== CG7580 (Complex III subunit 8) in Drosophila melanogaster ==

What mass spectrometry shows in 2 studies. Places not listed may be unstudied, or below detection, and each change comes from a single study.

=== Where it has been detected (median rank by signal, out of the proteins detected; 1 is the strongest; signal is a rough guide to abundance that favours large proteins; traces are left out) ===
  male accessory gland | rank 340 of 1500 (1 study)
  female reproductive tract | rank 430 of 1700 (1 study)
  whole body | rank 1000 of 3100 (1 study)